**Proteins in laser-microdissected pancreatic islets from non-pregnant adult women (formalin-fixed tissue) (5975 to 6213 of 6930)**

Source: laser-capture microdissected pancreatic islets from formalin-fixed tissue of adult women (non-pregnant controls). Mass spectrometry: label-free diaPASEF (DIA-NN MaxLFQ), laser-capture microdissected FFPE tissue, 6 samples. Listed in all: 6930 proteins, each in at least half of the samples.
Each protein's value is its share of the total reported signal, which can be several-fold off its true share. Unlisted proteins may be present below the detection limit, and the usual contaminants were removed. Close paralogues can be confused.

rank,gene,abundance (ppm),detected_in
5975,CAMSAP1,11,6/6
5976,WWC3,11,6/6
5977,MIGA1,11,6/6
5978,PRMT2,11,6/6
5979,PUM2,11,5/6
5980,MOB3C,11,6/6
5981,SMIM7,11,6/6
5982,UACA,11,6/6
5983,LONRF2,11,6/6
5984,GMPR,11,6/6
5985,CCNT1,11,6/6
5986,TTI1,11,6/6
5987,AHSG,11,6/6
5988,COX20,11,6/6
5989,KCNA3,11,5/6
5990,OSBPL11,11,6/6
5991,LCN2,11,6/6
5992,RFC3,11,6/6
5993,CPNE8,11,6/6
5994,GOLGA8O/GOLGA8N/GOLGA8Q,11,5/6
5995,EEF2K,11,5/6
5996,THBS4,11,5/6
5997,PLBD1,11,6/6
5998,SLC1A5,11,6/6
5999,PDE8B,11,6/6
6000,PRKD1,11,6/6
6001,NCF2,11,3/6
6002,DDX51,11,6/6
6003,COIL,11,6/6
6004,C6orf47,11,6/6
6005,S100A14,11,5/6
6006,SLC9A7,11,6/6
6007,RICTOR,11,6/6
6008,DAGLA,11,6/6
6009,BBS5,11,6/6
6010,TBC1D2B,11,6/6
6011,NAV2,11,5/6
6012,GANC,11,6/6
6013,VAMP4,11,6/6
6014,URB2,11,6/6
6015,RBM19,11,6/6
6016,ATAD3B,11,6/6
6017,DNTTIP2,11,6/6
6018,BMP2K,11,6/6
6019,DAB2,11,6/6
6020,HMCES,11,6/6
6021,NDUFAF5,11,6/6
6022,ACVR1,11,6/6
6023,GPRASP1,11,6/6
6024,CELF2,11,6/6
6025,NEO1,11,6/6
6026,MCM5,11,5/6
6027,UVRAG,11,6/6
6028,SFT2D2,11,6/6
6029,TTC17,11,6/6
6030,NOVA1,11,6/6
6031,TRAPPC2/TRAPPC2B,11,6/6
6032,USP35,11,6/6
6033,MCL1,11,6/6
6034,HERC2,11,6/6
6035,CEP68,11,5/6
6036,WASF1,11,5/6
6037,RBM45,11,6/6
6038,PJA1,11,6/6
6039,CLEC16A,11,6/6
6040,THADA,11,6/6
6041,DDX59,11,6/6
6042,MAP2K7,11,6/6
6043,SLC4A7,11,6/6
6044,FBXO6,11,6/6
6045,P3H4,11,6/6
6046,RPP25,11,6/6
6047,FOXO1,11,6/6
6048,FBXL16,11,6/6
6049,LARP1B,11,6/6
6050,GK2,11,6/6
6051,TMEM135,11,6/6
6052,LUZP1,11,6/6
6053,NME6,11,6/6
6054,POLR2D,11,6/6
6055,ALKBH7,11,4/6
6056,PRPF18,11,6/6
6057,RCC1L,11,6/6
6058,TXNIP,11,6/6
6059,ZNF830,11,6/6
6060,ATP2B3,11,6/6
6061,SEPTIN4,11,6/6
6062,GSDMA,11,5/6
6063,AP5Z1,11,6/6
6064,GNPNAT1,11,6/6
6065,IRAK1,11,6/6
6066,KCNJ8,11,6/6
6067,SCAF11,11,6/6
6068,ADISSP,11,6/6
6069,TCP11L1,11,6/6
6070,GAN,11,6/6
6071,SPHK2,11,6/6
6072,CELF6,11,6/6
6073,ABHD5,11,4/6
6074,FBXO30,11,6/6
6075,TIMM10B,11,6/6
6076,GRIA3,11,6/6
6077,VASN,11,6/6
6078,JMY,11,6/6
6079,BCAP29,11,6/6
6080,LDHAL6B,11,5/6
6081,TMEM102,11,6/6
6082,PNMA1,11,6/6
6083,ACSS3,11,6/6
6084,GCK,11,6/6
6085,PDE4D,11,6/6
6086,SPPL2A,11,6/6
6087,MCM7,11,5/6
6088,MICOS10,11,6/6
6089,KIF12,11,5/6
6090,PLXNC1,10,6/6
6091,PKP1,10,5/6
6092,GIMAP7,10,6/6
6093,CARNMT1,10,6/6
6094,MED26,10,6/6
6095,ATP9B,10,6/6
6096,HEXD,10,6/6
6097,RRAGD,10,5/6
6098,SPPL2B,10,5/6
6099,SAMD9,10,5/6
6100,ISL1,10,4/6
6101,ZNF592,10,6/6
6102,SERPINA5,10,6/6
6103,GIMAP8,10,6/6
6104,MRPS21,10,6/6
6105,USP6NL,10,6/6
6106,FBXW9,10,5/6
6107,RIOK3,10,6/6
6108,SULT1A3/SULT1A4,10,6/6
6109,MAFB,10,5/6
6110,REPIN1,10,6/6
6111,GID8,10,6/6
6112,DHRS3,10,4/6
6113,HAT1,10,6/6
6114,GRAMD1A,10,6/6
6115,LRCH1,10,6/6
6116,ZFYVE1,10,6/6
6117,ZER1,10,6/6
6118,PIK3C2A,10,6/6
6119,SUPT7L,10,5/6
6120,ICA1L,10,6/6
6121,GPR180,10,6/6
6122,MAGEH1,10,6/6
6123,DPY19L1,10,6/6
6124,BCHE,10,5/6
6125,WHR1,10,6/6
6126,DYNLT1,10,6/6
6127,CTCF,10,6/6
6128,TLK1,10,5/6
6129,BRD3,10,6/6
6130,AFG2B,10,6/6
6131,LRIG1,10,6/6
6132,ULK1,10,6/6
6133,AP5B1,10,6/6
6134,PALMD,10,6/6
6135,DUS3L,10,6/6
6136,TPBG,10,6/6
6137,AP1S3,10,6/6
6138,KIFC3,10,6/6
6139,VMA22,10,6/6
6140,DLG2,10,6/6
6141,FAR1,10,6/6
6142,HIRA,10,6/6
6143,ACADL,10,4/6
6144,OGFOD1,10,6/6
6145,TTC5,10,6/6
6146,ABCA7,10,6/6
6147,AKAP7,10,4/6
6148,WWP2,10,5/6
6149,IFIH1,10,6/6
6150,SKAP2,10,5/6
6151,TAF6,10,6/6
6152,PBX3,10,6/6
6153,KANK1,10,6/6
6154,VWA2,10,4/6
6155,TPRN,10,5/6
6156,HNF1A,10,6/6
6157,ABCA3,10,6/6
6158,LIN7A,10,3/6
6159,AFAP1L2,10,5/6
6160,NMI,10,6/6
6161,SEC14L1,10,6/6
6162,ZNF579,10,6/6
6163,TCEA3,10,4/6
6164,ADCK5,10,6/6
6165,NKRF,10,6/6
6166,AKAP10,10,6/6
6167,FHIP1A,10,6/6
6168,MTCL2,10,6/6
6169,SYNE3,9.9,5/6
6170,FGFR1,9.9,6/6
6171,ARRB2,9.9,6/6
6172,WDSUB1,9.9,6/6
6173,MPZL1,9.9,5/6
6174,KDM5C,9.9,6/6
6175,TCN2,9.8,6/6
6176,UBN2,9.8,6/6
6177,LACTB,9.8,6/6
6178,CEP41,9.8,5/6
6179,NSD3,9.8,6/6
6180,CNOT11,9.8,6/6
6181,CPA4,9.8,5/6
6182,SECISBP2L,9.8,6/6
6183,MTO1,9.8,6/6
6184,NGFR,9.8,6/6
6185,MAP3K7,9.8,6/6
6186,PTPRS,9.8,5/6
6187,ZNF483,9.8,6/6
6188,COX6A1,9.8,6/6
6189,USF1,9.8,6/6
6190,CSGALNACT1,9.8,5/6
6191,MRPL52,9.8,6/6
6192,PECR,9.8,6/6
6193,SMARCAD1,9.7,6/6
6194,MTRR,9.7,6/6
6195,PCDHB7,9.7,5/6
6196,URB1,9.7,6/6
6197,ARHGAP44,9.7,5/6
6198,CACUL1,9.7,5/6
6199,MEA1,9.7,5/6
6200,MRM1,9.7,4/6
6201,TIMM8B,9.7,6/6
6202,FAM171A2,9.7,5/6
6203,RTKN,9.7,5/6
6204,TMA16,9.7,6/6
6205,AP5M1,9.7,6/6
6206,OXR1,9.6,6/6
6207,NR2C2,9.6,6/6
6208,USP34,9.6,6/6
6209,FLCN,9.6,6/6
6210,ZFYVE27,9.6,6/6
6211,JPT1,9.6,6/6
6212,CLDN1,9.6,4/6
6213,BUD13,9.6,6/6